**HADHA Uncharacterized protein in Cavia porcellus [H0V6P1]**

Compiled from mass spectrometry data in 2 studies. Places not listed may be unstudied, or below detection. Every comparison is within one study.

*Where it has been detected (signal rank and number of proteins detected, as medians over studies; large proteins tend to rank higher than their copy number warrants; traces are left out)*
• choroid [rank 110 of 6700 (1 study)]
• sclera [rank 180 of 6100 (1 study)]
• retina [rank 200 of 6600 (1 study)]
• cochlea [rank 130 of 1300 (1 study)]